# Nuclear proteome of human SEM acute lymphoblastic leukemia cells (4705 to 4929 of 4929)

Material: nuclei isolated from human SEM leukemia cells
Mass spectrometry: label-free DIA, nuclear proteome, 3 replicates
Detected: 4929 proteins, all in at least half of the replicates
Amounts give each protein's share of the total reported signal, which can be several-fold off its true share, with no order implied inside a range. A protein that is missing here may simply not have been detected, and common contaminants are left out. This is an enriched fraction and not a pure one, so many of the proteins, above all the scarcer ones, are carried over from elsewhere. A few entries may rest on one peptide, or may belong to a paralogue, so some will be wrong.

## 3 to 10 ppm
Symbol,Accession,Known location
ACOT7,O00154,cytoplasm and cytosol
ACOX3,O15254,peroxisome
ADSL,P30566,
AMMECR1L,Q6DCA0,
ANXA3,P12429,
BAHCC1,Q9P281,
CAMK2B,Q13554,cytoplasm and cytoskeleton
CARM1,Q86X55,nucleus and cytoplasm
CERT1,Q9Y5P4,cytoplasm and Golgi
COTL1,Q14019,cytoplasm and cytoskeleton
E2F6,O75461,nucleus
ENOPH1,Q9UHY7,cytoplasm and nucleus
FAM83D,Q9H4H8,cytoplasm and cytoskeleton
FKTN,O75072,Golgi and cytoplasm
GPAT4,Q86UL3,endoplasmic reticulum
KIFBP,Q96EK5,cytoplasm and cytoskeleton
MCOLN3,Q8TDD5,cell membrane and early endosome membrane
MFN2,O95140,mitochondrion
MIGA2,Q7L4E1,mitochondrion
MMAA,Q8IVH4,mitochondrion and cytoplasm
NANS,Q9NR45,
NGLY1,Q96IV0,cytoplasm
NT5C3A,Q9H0P0,cytoplasm and endoplasmic reticulum
OSBPL11,Q9BXB4,late endosome membrane and Golgi
OVCA2,Q8WZ82,
PEX26,Q7Z412,peroxisome
PIGQ,Q9BRB3,membrane
PLPP6,Q8IY26,endoplasmic reticulum and nucleus
POT1,Q9NUX5,nucleus and chromosome
PRR11,Q96HE9,cytoplasm and nucleus
RAD51B,O15315,nucleus
RPAP2,Q8IXW5,cytoplasm and nucleus
SCARB2,Q14108,lysosome
SLC25A42,Q86VD7,mitochondrion
SLC35A1,P78382,Golgi
SLC38A2,Q96QD8,cell membrane
STOML1,Q9UBI4,membrane and late endosome membrane
TNRC6A,Q8NDV7,cytoplasm and p-body
ZNF581,Q9P0T4,nucleus

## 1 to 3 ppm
Gene,Protein id,Known location
ABCB6,Q9NP58,cell membrane and mitochondrion
ACACA,Q13085,cytoplasm and cytosol
ANKRD13A,Q8IZ07,cell membrane and late endosome
ANO10,Q9NW15,cell membrane
ANO6,Q4KMQ2,cell membrane
ARL1,P40616,Golgi and membrane
ATG2A,Q2TAZ0,preautophagosomal structure membrane and lipid droplet
ATP13A3,Q9H7F0,recycling endosome membrane and early endosome membrane
ATXN3,P54252,nucleus and lysosome
BCAS3,Q9H6U6,nucleus and cytoplasm
BLOC1S6,Q9UL45,cytoplasm and membrane
BRF1,Q92994,nucleus
C19orf25,Q9UFG5,
C1GALT1,Q9NS00,membrane
C1orf43,Q9BWL3,membrane and Golgi
CASC3,O15234,cytoplasm and perinuclear region
CCDC6,Q16204,cytoplasm and cytoskeleton
CENPI,Q92674,nucleus and chromosome
CGAS,Q8N884,nucleus and chromosome
CHORDC1,Q9UHD1,
CLIP1,P30622,cytoplasm and cytoskeleton
COG5,Q9UP83,cytoplasm and cytosol
COX10,Q12887,mitochondrion
DCAF8,Q5TAQ9,nucleus and cytoplasm
DCLK2,Q8N568,cytoplasm and cytoskeleton
DDX60,Q8IY21,cytoplasm
DENND10,Q8TCE6,late endosome
DEPDC1B,Q8WUY9,
DIS3L,Q8TF46,cytoplasm
DNAJC16,Q9Y2G8,endoplasmic reticulum
DOLK,Q9UPQ8,endoplasmic reticulum
DPAGT1,Q9H3H5,endoplasmic reticulum
ECI1,P42126,mitochondrion
EXOC6B,Q9Y2D4,
EXT1,Q16394,Golgi and endoplasmic reticulum
FBXO22,Q8NEZ5,cytoplasm and nucleus
FBXW7,Q969H0,nucleus and nucleoplasm
FMN1,Q68DA7,nucleus and cytoplasm
FZR1,Q9UM11,nucleus and cytoplasm
GINS4,Q9BRT9,nucleus and chromosome
GLOD4,Q9HC38,mitochondrion
GOLPH3L,Q9H4A5,Golgi
GPD1L,Q8N335,cytoplasm
GRIPAP1,Q4V328,early endosome membrane and recycling endosome membrane
HACD4,Q5VWC8,endoplasmic reticulum
HGSNAT,Q68CP4,lysosome
HIBCH,Q6NVY1,mitochondrion
HIF1A,Q16665,cytoplasm and nucleus
HLA-F,P30511,cell membrane and early endosome membrane
HLX,Q14774,nucleus
HSD17B7,P56937,endoplasmic reticulum
IBTK,Q9P2D0,cytoplasm and membrane
ICAM3,P32942,membrane
IPO9,Q96P70,cytoplasm and nucleus
ITGAL,P20701,cell membrane
KCMF1,Q9P0J7,cytoplasm and late endosome
KCNN4,O15554,cell membrane and cell projection
KCTD5,Q9NXV2,cytoplasm and cytosol
KIF15,Q9NS87,cytoplasm and cytoskeleton
KRR1,Q13601,nucleus and nucleolus
LCK,P06239,cell membrane and cytoplasm
LIG4,P49917,nucleus
LLGL1,Q15334,early endosome membrane and Golgi
LSS,P48449,endoplasmic reticulum
MAGED1,Q9Y5V3,cytoplasm and cell membrane
MAP4K3,Q8IVH8,
MAPK14,Q16539,cytoplasm and nucleus
MAPKAPK5,Q8IW41,cytoplasm and nucleus
MAT2A,P31153,
MCM3AP,O60318,nucleus and nuclear pore complex
MCPH1,Q8NEM0,cytoplasm and cytoskeleton
ME3,Q16798,mitochondrion
METTL18,O95568,cytoplasm and cytosol
MFSD14A,Q96MC6,membrane
MON2,Q7Z3U7,early endosome membrane
MRPL52,Q86TS9,mitochondrion
NAB1,Q13506,nucleus
NDUFAF6,Q330K2,mitochondrion and cytoplasm
NEK4,P51957,cell projection and cilium
NFKBIL1,Q9UBC1,nucleus
NIBAN2,Q96TA1,cytoplasm and cytosol
NPAT,Q14207,nucleus and cajal body
NPC1,O15118,late endosome membrane and lysosome
NSUN3,Q9H649,mitochondrion
NUMBL,Q9Y6R0,cytoplasm
OCRL,Q01968,cytoplasmic vesicle and phagosome membrane
PAFAH1B2,P68402,cytoplasm
PARVB,Q9HBI1,cell junction and focal adhesion
PCCB,P05166,mitochondrion
PCGF5,Q86SE9,nucleus and nucleoplasm
PCK2,Q16822,mitochondrion
PDCL3,Q9H2J4,cytoplasm and perinuclear region
PDP1,Q9P0J1,mitochondrion
PGLS,O95336,cytoplasm
PJA2,O43164,cytoplasm and cell membrane
PKMYT1,Q99640,endoplasmic reticulum and Golgi
PPM1A,P35813,nucleus and cytoplasm
PPP1R2,P41236,
PPP2R5D,Q14738,cytoplasm and nucleus
PRKAR2B,P31323,cytoplasm and cell membrane
PRPSAP1,Q14558,
PSAP,P07602,lysosome and secreted
PSME4,Q14997,cytoplasm and cytosol
PSMG2,Q969U7,nucleus
PTP4A3,O75365,cell membrane and early endosome
PUM3,Q15397,nucleus and nucleolus
R3HDM2,Q9Y2K5,nucleus
RAB3GAP1,Q15042,cytoplasm and endoplasmic reticulum
RAP2C,Q9Y3L5,cytoplasm and recycling endosome membrane
RAPGEF6,Q8TEU7,cytoplasm and cell membrane
REC8,O95072,nucleus and chromosome
RPL13A,P40429,cytoplasm
RPL22L1,Q6P5R6,
RPP40,O75818,nucleus and nucleolus
RRAGA,Q7L523,cytoplasm and nucleus
RSPRY1,Q96DX4,secreted
RUFY1,Q96T51,early endosome membrane
SCPEP1,Q9HB40,secreted
SDK2,Q58EX2,cell membrane and synapse
SECISBP2L,Q93073,
SELENON,Q9NZV5,endoplasmic reticulum
SERPINB8,P50452,cytoplasm
SETD5,Q9C0A6,nucleus and chromosome
SLC25A38,Q96DW6,mitochondrion
SLC35B1,P78383,endoplasmic reticulum
SLC39A11,Q8N1S5,cell membrane and nucleus
SLC44A2,Q8IWA5,cell membrane and mitochondrion
SNX33,Q8WV41,cytoplasm and cytosol
SNX4,O95219,early endosome membrane
SOGA1,SOGA1,
SPATS2L,Q9NUQ6,cytoplasm and nucleus
SPPL2B,Q8TCT7,cell membrane and Golgi
ST18,O60284,nucleus
STK11IP,Q8N1F8,cytoplasm
SVIL,O95425,cell membrane and cytoplasm
TAB2,Q9NYJ8,membrane and endosome membrane
TCEANC2,Q96MN5,nucleus
TKFC,Q3LXA3,
TMEM131,Q92545,membrane
TMEM138,Q9NPI0,vacuole and cell projection
TMEM14C,Q9P0S9,mitochondrion
TMEM201,Q5SNT2,nucleus and cytoplasm
TRAF4,Q9BUZ4,cytoplasm and nucleus
TRIM13,O60858,endoplasmic reticulum
TRIM21,P19474,cytoplasm and cytoplasmic vesicle
TTC17,Q96AE7,cytoplasm and cell membrane
TUBGCP5,Q96RT8,cytoplasm and cytoskeleton
TUT1,Q9H6E5,nucleus and nucleolus
TUT7,Q5VYS8,cytoplasm
UBE2L6,O14933,
UMPS,P11172,
USP13,Q92995,cytoplasm
USP24,Q9UPU5,
UTY,O14607,nucleus
VAV2,P52735,
VCPIP1,Q96JH7,nucleus and cytoplasm
VLDLR,P98155,cell membrane and membrane
XPO6,Q96QU8,nucleus and cytoplasm
ZBTB17,Q13105,nucleus
ZFP3,Q96NJ6,nucleus
ZNF566,Q969W8,nucleus
ZSCAN26,Q16670,nucleus

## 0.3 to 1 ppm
Gene,Accession,Known location
AJUBA,Q96IF1,cytoplasm and cytoskeleton
ANGEL2,Q5VTE6,
ARMC5,Q96C12,nucleus and chromosome
ATG9A,Q7Z3C6,preautophagosomal structure membrane and cytoplasmic vesicle
DMAC2L,Q99766,mitochondrion
E2F1,Q01094,nucleus
FANCA,O15360,nucleus and cytoplasm
FRYL,O94915,
GGCX,P38435,endoplasmic reticulum
LEPROT,O15243,Golgi and endosome membrane
MTFR2,Q6P444,mitochondrion
NIPA2,Q8N8Q9,cell membrane and early endosome
OSBPL1A,Q9BXW6,late endosome
OSTF1,Q92882,cytoplasm
PTK7,Q13308,membrane and cell junction
RPF2,Q9H7B2,nucleus and nucleolus
SLC4A10,Q6U841,basolateral cell membrane and apical cell membrane
SPHK2,Q9NRA0,cytoplasm and nucleus
TMEM161A,Q9NX61,membrane
TOMM20,Q15388,mitochondrion
TRPM1,Q7Z4N2,cell membrane and endoplasmic reticulum
UBLCP1,Q8WVY7,nucleus
URB1,O60287,nucleus and nucleolus

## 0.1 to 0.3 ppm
Gene,Protein id,Known location
MYO9A,B2RTY4,membrane and cytoplasm